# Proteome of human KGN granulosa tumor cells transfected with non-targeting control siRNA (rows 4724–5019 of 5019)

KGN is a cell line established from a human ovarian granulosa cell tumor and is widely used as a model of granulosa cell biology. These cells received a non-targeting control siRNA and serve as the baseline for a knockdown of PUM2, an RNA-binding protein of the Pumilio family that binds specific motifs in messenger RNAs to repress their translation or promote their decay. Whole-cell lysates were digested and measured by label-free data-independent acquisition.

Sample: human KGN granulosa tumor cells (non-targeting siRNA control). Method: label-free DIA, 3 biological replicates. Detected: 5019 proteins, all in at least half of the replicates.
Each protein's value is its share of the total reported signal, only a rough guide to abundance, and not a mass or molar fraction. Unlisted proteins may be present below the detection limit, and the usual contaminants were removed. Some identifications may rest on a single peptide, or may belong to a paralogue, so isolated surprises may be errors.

Protocadherin-18 (PCDH18) [Q9HCL0]: 2.2 ppm; BTB/POZ domain-containing protein 9 (BTBD9) [Q96Q07]: 2.2 ppm; Tetraspanin-7 (TSPAN7) [P41732]: 2.2 ppm; Kinesin heavy chain isoform 5C (KIF5C) [O60282]: 2.2 ppm; NF-kappa-B-repressing factor (NKRF) [O15226]: 2.2 ppm; Sacsin (SACS) [Q9NZJ4]: 2.2 ppm; Transcription termination factor 2 (TTF2) [Q9UNY4]: 2.2 ppm; Nicotinate phosphoribosyltransferase (NAPRT) [Q6XQN6]: 2.1 ppm.
Nucleus accumbens-associated protein 1 (NACC1) [Q96RE7]: 2.1 ppm; HAUS augmin-like complex subunit 3 (HAUS3) [Q68CZ6]: 2.1 ppm, detected in 2 of 3; Trafficking protein particle complex subunit 10 (TRAPPC10) [P48553]: 2.1 ppm; Zinc finger protein 316 (ZNF316) [A6NFI3]: 2.1 ppm, detected in 2 of 3; GDP-D-glucose phosphorylase 1 (GDPGP1) [Q6ZNW5]: 2.1 ppm; RNA-binding protein 45 (RBM45) [Q8IUH3]: 2.1 ppm; Splicing regulator SDE2 (SDE2) [Q6IQ49]: 2.1 ppm; GSK3B-interacting protein (GSKIP) [Q9P0R6]: 2.1 ppm.
LIX1-like protein (LIX1L) [Q8IVB5]: 2.1 ppm; Angiogenic factor with G patch and FHA domains 1 (AGGF1) [Q8N302]: 2.1 ppm, detected in 2 of 3; Formin-binding protein 4 (FNBP4) [Q8N3X1]: 2.1 ppm; Target of rapamycin complex subunit LST8 (MLST8) [Q9BVC4]: 2.1 ppm; Methyl-CpG-binding domain protein 1 (MBD1) [Q9UIS9]: 2.1 ppm; Glutamyl-tRNA(Gln) amidotransferase subunit A, mitochondrial (QRSL1) [Q9H0R6]: 2.1 ppm, detected in 2 of 3; Protein kinase C delta type (PRKCD) [Q05655]: 2.1 ppm; CCN family member 1 (CCN1) [O00622]: 2.1 ppm.
Ubiquitin carboxyl-terminal hydrolase 32 (USP32) [Q8NFA0]: 2.1 ppm; Dedicator of cytokinesis protein 11 (DOCK11) [Q5JSL3]: 2 ppm; Leucine-zipper-like transcriptional regulator 1 (LZTR1) [Q8N653]: 2 ppm; Beclin-1 (BECN1) [Q14457]: 2 ppm, detected in 2 of 3; Formin-binding protein 1-like (FNBP1L) [Q5T0N5]: 2 ppm; Thymidylate synthase (TYMS) [P04818]: 2 ppm, detected in 2 of 3; SH3 domain-binding protein 5-like (SH3BP5L) [Q7L8J4]: 2 ppm, detected in 2 of 3; DNA replication complex GINS protein PSF1 (GINS1) [Q14691]: 2 ppm.
Partitioning defective 3 homolog (PARD3) [Q8TEW0]: 2 ppm; Lysophosphatidic acid receptor 1 (LPAR1) [Q92633]: 2 ppm; Tetraspanin-10 (TSPAN10) [Q9H1Z9]: 2 ppm, detected in 2 of 3; Spectrin beta chain, erythrocytic (SPTB) [P11277]: 2 ppm; MOB kinase activator 3A (MOB3A) [Q96BX8]: 2 ppm; Zinc finger FYVE domain-containing protein 16 (ZFYVE16) [Q7Z3T8]: 2 ppm; Protein Njmu-R1 (C17orf75) [Q9HAS0]: 2 ppm; Phosphatidate cytidylyltransferase, mitochondrial (TAMM41) [Q96BW9]: 2 ppm, detected in 2 of 3.
SOSS complex subunit C (INIP) [Q9NRY2]: 1.9 ppm; Mediator of RNA polymerase II transcription subunit 1 (MED1) [Q15648]: 1.9 ppm; Pericentrin (PCNT) [O95613]: 1.9 ppm; Cyclin-dependent kinase 13 (CDK13) [Q14004]: 1.9 ppm; Methionine--tRNA ligase, mitochondrial (MARS2) [Q96GW9]: 1.9 ppm; Hyaluronan mediated motility receptor (HMMR) [O75330]: 1.9 ppm, detected in 2 of 3; Phosphorylated adapter RNA export protein (PHAX) [Q9H814]: 1.9 ppm; Carnosine N-methyltransferase (CARNMT1) [Q8N4J0]: 1.9 ppm, detected in 2 of 3.
Ubiquitin thioesterase otulin (OTULIN) [Q96BN8]: 1.9 ppm, detected in 2 of 3; Sulfate transporter (SLC26A2) [P50443]: 1.9 ppm; Endoribonuclease YbeY (YBEY) [P58557]: 1.9 ppm; G patch domain-containing protein 8 (GPATCH8) [Q9UKJ3]: 1.9 ppm; Pre-mRNA-splicing factor 18 (PRPF18) [Q99633]: 1.9 ppm; Glomulin (GLMN) [Q92990]: 1.9 ppm; RING finger and CHY zinc finger domain-containing protein 1 (RCHY1) [Q96PM5]: 1.8 ppm; Dedicator of cytokinesis protein 9 (DOCK9) [Q9BZ29]: 1.8 ppm.
Serine/threonine-protein kinase TAO2 (TAOK2) [Q9UL54]: 1.8 ppm; Centromere protein F (CENPF) [P49454]: 1.8 ppm; CREB-regulated transcription coactivator 2 (CRTC2) [Q53ET0]: 1.8 ppm, detected in 2 of 3; Solute carrier family 35 member B1 (SLC35B1) [P78383]: 1.8 ppm; SEC14-like protein 1 (SEC14L1) [Q92503]: 1.8 ppm; F-BAR and double SH3 domains protein 2 (FCHSD2) [O94868]: 1.8 ppm; Valine--tRNA ligase, mitochondrial (VARS2) [Q5ST30]: 1.7 ppm; Divergent protein kinase domain 1A (DIPK1A) [Q5T7M9]: 1.7 ppm, detected in 2 of 3.
Putative pre-mRNA-splicing factor ATP-dependent RNA helicase DHX32 (DHX32) [Q7L7V1]: 1.7 ppm, detected in 2 of 3; RNA-binding protein 47 (RBM47) [A0AV96]: 1.7 ppm; Arginine/serine-rich protein PNISR (PNISR) [Q8TF01]: 1.7 ppm; Rho guanine nucleotide exchange factor 28 (ARHGEF28) [Q8N1W1]: 1.7 ppm; C2 domain-containing protein 5 (C2CD5) [Q86YS7]: 1.7 ppm; Mitochondrial tRNA methylthiotransferase CDK5RAP1 (CDK5RAP1) [Q96SZ6]: 1.7 ppm; Zinc finger protein 512 (ZNF512) [Q96ME7]: 1.7 ppm, detected in 2 of 3; U3 small nucleolar ribonucleoprotein protein IMP4 (IMP4) [Q96G21]: 1.7 ppm.
Transport and Golgi organization protein 6 homolog (TANGO6) [Q9C0B7]: 1.7 ppm, detected in 2 of 3; HAUS augmin-like complex subunit 4 (HAUS4) [Q9H6D7]: 1.7 ppm; Cip1-interacting zinc finger protein (CIZ1) [Q9ULV3]: 1.7 ppm; Uncharacterized protein FAM241A (FAM241A) [Q8N8J7]: 1.7 ppm; Ubiquitin carboxyl-terminal hydrolase 16 (USP16) [Q9Y5T5]: 1.7 ppm; Proteinase-activated receptor 1 (F2R) [P25116]: 1.7 ppm; Engulfment and cell motility protein 1 (ELMO1) [Q92556]: 1.7 ppm; Guanine nucleotide exchange factor VAV2 (VAV2) [P52735]: 1.7 ppm, detected in 2 of 3.
Receptor expression-enhancing protein 6 (REEP6) [Q96HR9]: 1.6 ppm; Integrin beta-4 (ITGB4) [P16144]: 1.6 ppm; Suppressor of SWI4 1 homolog (PPAN) [Q9NQ55]: 1.6 ppm, detected in 2 of 3; Phospholipid phosphatase 1 (PLPP1) [O14494]: 1.6 ppm, detected in 2 of 3; E3 ubiquitin-protein ligase MYCBP2 (MYCBP2) [O75592]: 1.6 ppm; Germinal-center associated nuclear protein (MCM3AP) [O60318]: 1.6 ppm, detected in 2 of 3; Kinesin-like protein KIF20A (KIF20A) [O95235]: 1.6 ppm, detected in 2 of 3; Pyruvate kinase PKLR (PKLR) [P30613]: 1.6 ppm, detected in 2 of 3.
Centromere protein H (CENPH) [Q9H3R5]: 1.6 ppm; Cerebellar degeneration-related protein 2 (CDR2) [Q01850]: 1.6 ppm; Eukaryotic translation initiation factor 4E-binding protein 2 (EIF4EBP2) [Q13542]: 1.6 ppm; GRB2-associated-binding protein 1 (GAB1) [Q13480]: 1.6 ppm; RNA exonuclease 4 (REXO4) [Q9GZR2]: 1.6 ppm, detected in 2 of 3; Cap-specific mRNA (nucleoside-2'-O-)-methyltransferase 2 (CMTR2) [Q8IYT2]: 1.6 ppm; Transcriptional repressor CTCF (CTCF) [P49711]: 1.6 ppm; HMG box transcription factor BBX (BBX) [Q8WY36]: 1.6 ppm.
A-kinase anchor protein 11 (AKAP11) [Q9UKA4]: 1.6 ppm; DNA polymerase delta subunit 3 (POLD3) [Q15054]: 1.5 ppm; Dystroglycan 1 (DAG1) [Q14118]: 1.5 ppm; WD repeat domain-containing protein 83 (WDR83) [Q9BRX9]: 1.5 ppm; Zinc finger CCHC-type and RNA-binding motif-containing protein 1 (ZCRB1) [Q8TBF4]: 1.5 ppm; Transmembrane protein 237 (TMEM237) [Q96Q45]: 1.5 ppm, detected in 2 of 3; Kinetochore protein Spc25 (SPC25) [Q9HBM1]: 1.5 ppm, detected in 2 of 3; Peroxisomal membrane protein PMP34 (SLC25A17) [O43808]: 1.5 ppm.
Anaphase-promoting complex subunit 5 (ANAPC5) [Q9UJX4]: 1.5 ppm, detected in 2 of 3; WD repeat and FYVE domain-containing protein 2 (WDFY2) [Q96P53]: 1.5 ppm; Nucleoside diphosphate kinase 6 (NME6) [O75414]: 1.5 ppm; A-kinase anchor protein SPHKAP (SPHKAP) [Q2M3C7]: 1.5 ppm, detected in 2 of 3; DNA dC->dU-editing enzyme APOBEC-3F (APOBEC3F) [Q8IUX4]: 1.5 ppm; TBC1 domain family member 2B (TBC1D2B) [Q9UPU7]: 1.4 ppm; Constitutive coactivator of peroxisome proliferator-activated receptor gamma (FAM120B) [Q96EK7]: 1.4 ppm; Ephrin type-B receptor 4 (EPHB4) [P54760]: 1.4 ppm.
Forkhead box protein J3 (FOXJ3) [Q9UPW0]: 1.4 ppm, detected in 2 of 3; Multiple myeloma tumor-associated protein 2 (MMTAG2) [Q9BU76]: 1.4 ppm, detected in 2 of 3; 18S rRNA aminocarboxypropyltransferase (TSR3) [Q9UJK0]: 1.4 ppm, detected in 2 of 3; Excitatory amino acid transporter 3 (SLC1A1) [P43005]: 1.4 ppm; Tyrosine-protein kinase Fer (FER) [P16591]: 1.4 ppm; mRNA-capping enzyme (RNGTT) [O60942]: 1.4 ppm; TBC1 domain family member 22A (TBC1D22A) [Q8WUA7]: 1.4 ppm, detected in 2 of 3; Phosphatidylinositol-3,5-bisphosphate 3-phosphatase MTMR3 (MTMR3) [Q13615]: 1.4 ppm.
Small ribosomal subunit protein mS33 (MRPS33) [Q9Y291]: 1.3 ppm; Splicing regulator ARVCF (ARVCF) [O00192]: 1.3 ppm; Transmembrane protein 120A (TMEM120A) [Q9BXJ8]: 1.3 ppm; mRNA export factor GLE1 (GLE1) [Q53GS7]: 1.3 ppm; DCN1-like protein 3 (DCUN1D3) [Q8IWE4]: 1.3 ppm; Rho guanine nucleotide exchange factor 5 (ARHGEF5) [Q12774]: 1.3 ppm; Trimeric intracellular cation channel type B (TMEM38B) [Q9NVV0]: 1.3 ppm, detected in 2 of 3; Zinc finger CCHC domain-containing protein 24 (ZCCHC24) [Q8N2G6]: 1.3 ppm, detected in 2 of 3.
Putative transmembrane protein INAFM2 (INAFM2) [P0DMQ5]: 1.3 ppm; Major facilitator superfamily domain-containing protein 6 (MFSD6) [Q6ZSS7]: 1.3 ppm; Serine/threonine-protein kinase Nek1 (NEK1) [Q96PY6]: 1.3 ppm; Cotranscriptional regulator ARB2A (ARB2A) [Q8WUF8]: 1.3 ppm; Protein PALS1 (PALS1) [Q8N3R9]: 1.3 ppm; Zinc finger FYVE domain-containing protein 9 (ZFYVE9) [O95405]: 1.3 ppm; E3 ubiquitin-protein ligase Praja-2 (PJA2) [O43164]: 1.3 ppm; Polycomb complex protein BMI-1 (BMI1) [P35226]: 1.3 ppm, detected in 2 of 3.
RRP15-like protein (RRP15) [Q9Y3B9]: 1.3 ppm; ADP-ribose glycohydrolase MACROD2 (MACROD2) [A1Z1Q3]: 1.2 ppm; Oxysterol-binding protein-related protein 10 (OSBPL10) [Q9BXB5]: 1.2 ppm; Transcription factor 12 (TCF12) [Q99081]: 1.2 ppm; Glutamate-rich protein 1 (ERICH1) [Q86X53]: 1.2 ppm; Phosphatase and actin regulator 4 (PHACTR4) [Q8IZ21]: 1.2 ppm, detected in 2 of 3; DNA polymerase subunit gamma-1 (POLG) [P54098]: 1.2 ppm; Ras-related protein Rab-17 (RAB17) [Q9H0T7]: 1.2 ppm.
MAP7 domain-containing protein 3 (MAP7D3) [Q8IWC1]: 1.2 ppm, detected in 2 of 3; Mineralization regulator ANKH (ANKH) [Q9HCJ1]: 1.2 ppm; BRCA1-A complex subunit Abraxas 1 (ABRAXAS1) [Q6UWZ7]: 1.2 ppm; Ankyrin repeat domain-containing protein 50 (ANKRD50) [Q9ULJ7]: 1.2 ppm; Leucine-rich repeat and WD repeat-containing protein 1 (LRWD1) [Q9UFC0]: 1.2 ppm; Suppressor of IKBKE 1 (SIKE1) [Q9BRV8]: 1.2 ppm; Forkhead box protein O3 (FOXO3) [O43524]: 1.2 ppm; Transcription factor 7-like 2 (TCF7L2) [Q9NQB0]: 1.2 ppm.
Alpha/beta-tubulin-N-acetyltransferase 9 (NAT9) [Q9BTE0]: 1.2 ppm; Tyrosine-protein phosphatase non-receptor type substrate 1 (SIRPA) [P78324]: 1.2 ppm; E3 ubiquitin-protein ligase ZNF598 (ZNF598) [Q86UK7]: 1.2 ppm; TBC1 domain family member 22B (TBC1D22B) [Q9NU19]: 1.1 ppm; R3H and coiled-coil domain-containing protein 1 (R3HCC1) [Q9Y3T6]: 1.1 ppm; Alpha-(1,6)-fucosyltransferase (FUT8) [Q9BYC5]: 1.1 ppm, detected in 2 of 3; Patatin-like phospholipase domain-containing protein 2 (PNPLA2) [Q96AD5]: 1.1 ppm, detected in 2 of 3; Glutathione S-transferase C-terminal domain-containing protein (GSTCD) [Q8NEC7]: 1.1 ppm.
Succinate dehydrogenase assembly factor 2, mitochondrial (SDHAF2) [Q9NX18]: 1.1 ppm; Fos-related antigen 2 (FOSL2) [P15408]: 1.1 ppm, detected in 2 of 3; Zinc finger MYM-type protein 3 (ZMYM3) [Q14202]: 1.1 ppm, detected in 2 of 3; Nucleoside diphosphate phosphatase ENTPD5 (ENTPD5) [O75356]: 1.1 ppm, detected in 2 of 3; Probable E3 ubiquitin-protein ligase HERC6 (HERC6) [Q8IVU3]: 1.1 ppm; FHF complex subunit HOOK-interacting protein 2B (FHIP2B) [Q86V87]: 1.1 ppm; UBX domain-containing protein 2B (UBXN2B) [Q14CS0]: 1.1 ppm; Tropomodulin-2 (TMOD2) [Q9NZR1]: 1.1 ppm, detected in 2 of 3.
rRNA-processing protein FCF1 homolog (FCF1) [Q9Y324]: 1 ppm, detected in 2 of 3; Leucine-rich repeat-containing protein 41 (LRRC41) [Q15345]: 1 ppm, detected in 2 of 3; M-phase phosphoprotein 8 (MPHOSPH8) [Q99549]: 1 ppm, detected in 2 of 3; Tuftelin-interacting protein 11 (TFIP11) [Q9UBB9]: 1 ppm; Rap guanine nucleotide exchange factor 1 (RAPGEF1) [Q13905]: 1 ppm; BRCA1-associated protein (BRAP) [Q7Z569]: 1 ppm; EGF-containing fibulin-like extracellular matrix protein 1 (EFEMP1) [Q12805]: 1 ppm; Coiled-coil domain-containing protein 8 (CCDC8) [Q9H0W5]: 0.99 ppm.
E3 ubiquitin-protein ligase Midline-1 (MID1) [O15344]: 0.98 ppm, detected in 2 of 3; Forkhead box protein P1 (FOXP1) [Q9H334]: 0.98 ppm, detected in 2 of 3; tRNA methyltransferase 10 homolog A (TRMT10A) [Q8TBZ6]: 0.97 ppm; Serine/threonine-protein phosphatase 2A regulatory subunit B'' subunit alpha (PPP2R3A) [Q06190]: 0.96 ppm; Unconventional myosin-Va (MYO5A) [Q9Y4I1]: 0.94 ppm, detected in 2 of 3; BCLAF1 and THRAP3 family member 3 (BCLAF3) [A2AJT9]: 0.93 ppm; Mitochondrial fission regulator 1-like (MTFR1L) [Q9H019]: 0.93 ppm; UPF0598 protein C8orf82 (C8orf82) [Q6P1X6]: 0.89 ppm.
Signal-induced proliferation-associated 1-like protein 3 (SIPA1L3) [O60292]: 0.88 ppm; Mitotic deacetylase-associated SANT domain protein (MIDEAS) [Q6PJG2]: 0.88 ppm, detected in 2 of 3; Ankyrin repeat and SOCS box protein 1 (ASB1) [Q9Y576]: 0.88 ppm, detected in 2 of 3; Protocadherin Fat 1 (FAT1) [Q14517]: 0.87 ppm; Complement factor H (CFH) [P08603]: 0.83 ppm, detected in 2 of 3; Sorbin and SH3 domain-containing protein 1 (SORBS1) [Q9BX66]: 0.83 ppm; Ras and Rab interactor 1 (RIN1) [Q13671]: 0.82 ppm; E3 ubiquitin-protein ligase UBR5 (UBR5) [O95071]: 0.82 ppm.
Semaphorin-3A (SEMA3A) [Q14563]: 0.82 ppm, detected in 2 of 3; Clathrin heavy chain 2 (CLTCL1) [P53675]: 0.82 ppm, detected in 2 of 3; Msx2-interacting protein (SPEN) [Q96T58]: 0.81 ppm; Protein FAM50B (FAM50B) [Q9Y247]: 0.81 ppm, detected in 2 of 3; Angiomotin-like protein 2 (AMOTL2) [Q9Y2J4]: 0.8 ppm, detected in 2 of 3; CDK-activating kinase assembly factor MAT1 (MNAT1) [P51948]: 0.78 ppm, detected in 2 of 3; N-alpha-acetyltransferase 11 (NAA11) [Q9BSU3]: 0.78 ppm; Tectonin beta-propeller repeat-containing protein 1 (TECPR1) [Q7Z6L1]: 0.77 ppm.
AP-4 complex subunit epsilon-1 (AP4E1) [Q9UPM8]: 0.77 ppm, detected in 2 of 3; Tumor necrosis factor alpha-induced protein 8 (TNFAIP8) [O95379]: 0.76 ppm; GPN-loop GTPase 2 (GPN2) [Q9H9Y4]: 0.76 ppm; E3 ubiquitin-protein ligase TRIM33 (TRIM33) [Q9UPN9]: 0.75 ppm; Lysyl oxidase homolog 2 (LOXL2) [Q9Y4K0]: 0.74 ppm, detected in 2 of 3; Vacuolar protein sorting-associated protein 37C (VPS37C) [A5D8V6]: 0.74 ppm; Short-chain specific acyl-CoA dehydrogenase, mitochondrial (ACADS) [P16219]: 0.74 ppm, detected in 2 of 3; General transcription factor 3C polypeptide 5 (GTF3C5) [Q9Y5Q8]: 0.72 ppm, detected in 2 of 3.
Midasin (MDN1) [Q9NU22]: 0.72 ppm; Probable maltase-glucoamylase 2 (MGAM2) [Q2M2H8]: 0.72 ppm, detected in 2 of 3; BBSome complex member BBS2 (BBS2) [Q9BXC9]: 0.72 ppm; Inositol 1,4,5-trisphosphate-gated calcium channel ITPR1 (ITPR1) [Q14643]: 0.72 ppm; Zinc finger X-chromosomal protein (ZFX) [P17010]: 0.72 ppm; Very large A-kinase anchor protein (CRYBG3) [Q68DQ2]: 0.71 ppm, detected in 2 of 3; Protein capicua homolog (CIC) [Q96RK0]: 0.69 ppm; Splicing factor, suppressor of white-apricot homolog (SFSWAP) [Q12872]: 0.69 ppm, detected in 2 of 3.
Histone acetyltransferase KAT7 (KAT7) [O95251]: 0.68 ppm, detected in 2 of 3; Protein bicaudal C homolog 1 (BICC1) [Q9H694]: 0.68 ppm; Poly(A)-specific ribonuclease PARN (PARN) [O95453]: 0.66 ppm, detected in 2 of 3; 1-phosphatidylinositol 4,5-bisphosphate phosphodiesterase beta-4 (PLCB4) [Q15147]: 0.66 ppm; Biotinidase (BTD) [P43251]: 0.65 ppm; Autophagy-related protein 2 homolog A (ATG2A) [Q2TAZ0]: 0.65 ppm, detected in 2 of 3; PHD finger protein 3 (PHF3) [Q92576]: 0.63 ppm; Heat shock protein HSP 90-alpha A2 (HSP90AA2P) [Q14568]: 0.63 ppm, detected in 2 of 3.
Pannexin-1 (PANX1) [Q96RD7]: 0.62 ppm; Zinc finger SWIM domain-containing protein 8 (ZSWIM8) [A7E2V4]: 0.59 ppm; Intermediate conductance calcium-activated potassium channel protein 4 (KCNN4) [O15554]: 0.58 ppm, detected in 2 of 3; Zinc finger protein 511 (ZNF511) [Q8NB15]: 0.57 ppm; DnaJ homolog subfamily C member 17 (DNAJC17) [Q9NVM6]: 0.57 ppm; Cathepsin O (CTSO) [P43234]: 0.57 ppm; Chimeric ERCC6-PGBD3 protein (ERCC6) [P0DP91]: 0.56 ppm, detected in 2 of 3; Trafficking protein particle complex subunit 9 (TRAPPC9) [Q96Q05]: 0.56 ppm, detected in 2 of 3.
Neurabin-1 (PPP1R9A) [Q9ULJ8]: 0.55 ppm; Ubiquitin carboxyl-terminal hydrolase 34 (USP34) [Q70CQ2]: 0.55 ppm, detected in 2 of 3; Tetraspanin-31 (TSPAN31) [Q12999]: 0.55 ppm; RANBP2-like and GRIP domain-containing protein 1 (RGPD1) [P0DJD0]: 0.54 ppm; Metaxin-3 (MTX3) [Q5HYI7]: 0.53 ppm; Oxytocin receptor (OXTR) [P30559]: 0.53 ppm; GRAM domain-containing protein 2B (GRAMD2B) [Q96HH9]: 0.53 ppm; E3 ubiquitin-protein ligase RNF123 (RNF123) [Q5XPI4]: 0.52 ppm.
Neurobeachin-like protein 1 (NBEAL1) [Q6ZS30]: 0.52 ppm; DNA-directed RNA polymerase III subunit RPC2 (POLR3B) [Q9NW08]: 0.51 ppm; Segment polarity protein dishevelled homolog DVL-1 (DVL1) [O14640]: 0.51 ppm; Myc-associated zinc finger protein (MAZ) [P56270]: 0.51 ppm, detected in 2 of 3; Arf-GAP with SH3 domain, ANK repeat and PH domain-containing protein 3 (ASAP3) [Q8TDY4]: 0.5 ppm; Mitogen-activated protein kinase kinase kinase kinase 3 (MAP4K3) [Q8IVH8]: 0.49 ppm; Splicing factor YJU2 (YJU2) [Q9BW85]: 0.48 ppm; Putative zinc finger protein 876 (ZNF876P) [Q49A33]: 0.47 ppm, detected in 2 of 3.
Tyrosyl-DNA phosphodiesterase 2 (TDP2) [O95551]: 0.46 ppm, detected in 2 of 3; 6-phosphofructo-2-kinase/fructose-2,6-bisphosphatase 3 (PFKFB3) [Q16875]: 0.44 ppm; Melanoma-associated antigen C2 (MAGEC2) [Q9UBF1]: 0.43 ppm, detected in 2 of 3; Phosphatidylinositol-3-phosphate phosphatase MTMR1 (MTMR1) [Q13613]: 0.43 ppm; E3 ubiquitin-protein ligase HERC2 (HERC2) [O95714]: 0.43 ppm; CREB-binding protein (CREBBP) [Q92793]: 0.42 ppm; PAXIP1-associated glutamate-rich protein 1 (PAGR1) [Q9BTK6]: 0.41 ppm; Alsin (ALS2) [Q96Q42]: 0.41 ppm, detected in 2 of 3.
Cell migration-inducing and hyaluronan-binding protein (CEMIP) [Q8WUJ3]: 0.4 ppm; Oncostatin-M-specific receptor subunit beta (OSMR) [Q99650]: 0.4 ppm; Caspase-2 (CASP2) [P42575]: 0.4 ppm; Target of EGR1 protein 1 (TOE1) [Q96GM8]: 0.4 ppm, detected in 2 of 3; Ubinuclein-1 (UBN1) [Q9NPG3]: 0.4 ppm; Coiled-coil domain-containing protein 82 (CCDC82) [Q8N4S0]: 0.39 ppm, detected in 2 of 3; Ubiquitin carboxyl-terminal hydrolase 54 (USP54) [Q70EL1]: 0.38 ppm, detected in 2 of 3; Twisted gastrulation protein homolog 1 (TWSG1) [Q9GZX9]: 0.38 ppm, detected in 2 of 3.
Mediator of RNA polymerase II transcription subunit 31 (MED31) [Q9Y3C7]: 0.37 ppm, detected in 2 of 3; AN1-type zinc finger protein 5 (ZFAND5) [O76080]: 0.35 ppm, detected in 2 of 3; DnaJ homolog subfamily C member 16 (DNAJC16) [Q9Y2G8]: 0.34 ppm, detected in 2 of 3; Tetratricopeptide repeat protein 5 (TTC5) [Q8N0Z6]: 0.34 ppm; MAP kinase-activating death domain protein (MADD) [Q8WXG6]: 0.33 ppm; Unhealthy ribosome biogenesis protein 2 homolog (URB2) [Q14146]: 0.32 ppm; Cell adhesion molecule 4 (CADM4) [Q8NFZ8]: 0.3 ppm, detected in 2 of 3; Retinoblastoma-like protein 2 (RBL2) [Q08999]: 0.3 ppm, detected in 2 of 3.
Uridine-cytidine kinase 2 (UCK2) [Q9BZX2]: 0.3 ppm, detected in 2 of 3; Solute carrier family 23 member 2 (SLC23A2) [Q9UGH3]: 0.29 ppm, detected in 2 of 3; Protein tyrosine phosphatase type IVA 2 (PTP4A2) [Q12974]: 0.28 ppm, detected in 2 of 3; Mitogen-activated protein kinase kinase kinase 4 (MAP3K4) [Q9Y6R4]: 0.27 ppm; Actin remodeling regulator NHS (NHS) [Q6T4R5]: 0.25 ppm; Junctional adhesion molecule C (JAM3) [Q9BX67]: 0.24 ppm; AN1-type zinc finger protein 3 (ZFAND3) [Q9H8U3]: 0.24 ppm; Sperm-associated antigen 5 (SPAG5) [Q96R06]: 0.23 ppm, detected in 2 of 3.
Cytosolic carboxypeptidase 1 (AGTPBP1) [Q9UPW5]: 0.23 ppm, detected in 2 of 3; Protein DOP1A (DOP1A) [Q5JWR5]: 0.22 ppm, detected in 2 of 3; Inhibitor of nuclear factor kappa-B kinase subunit alpha (CHUK) [O15111]: 0.2 ppm; Myotubularin-related protein 12 (MTMR12) [Q9C0I1]: 0.19 ppm; BTB/POZ domain-containing adapter for CUL3-mediated RhoA degradation protein 2 (TNFAIP1) [Q13829]: 0.18 ppm, detected in 2 of 3; Magnesium-dependent phosphatase 1 (MDP1) [Q86V88]: 0.18 ppm, detected in 2 of 3; PAS domain-containing serine/threonine-protein kinase (PASK) [Q96RG2]: 0.15 ppm, detected in 2 of 3; Sperm-associated antigen 1 (SPAG1) [Q07617]: 0.13 ppm.
BRCA1-A complex subunit RAP80 (UIMC1) [Q96RL1]: 0.12 ppm, detected in 2 of 3; Voltage-dependent L-type calcium channel subunit beta-3 (CACNB3) [P54284]: 0.12 ppm, detected in 2 of 3; Zinc finger protein Rlf (RLF) [Q13129]: 0.12 ppm; E3 ubiquitin-protein ligase RING2 (RNF2) [Q99496]: 0.12 ppm, detected in 2 of 3; Cyclic AMP-responsive element-binding protein 3-like protein 1 (CREB3L1) [Q96BA8]: 0.1 ppm; Transcription factor E2-alpha (TCF3) [P15923]: 0.087 ppm, detected in 2 of 3; Neuromodulin (GAP43) [P17677]: 0.067 ppm, detected in 2 of 3; Transcription factor ETV6 (ETV6) [P41212]: 0.034 ppm, detected in 2 of 3.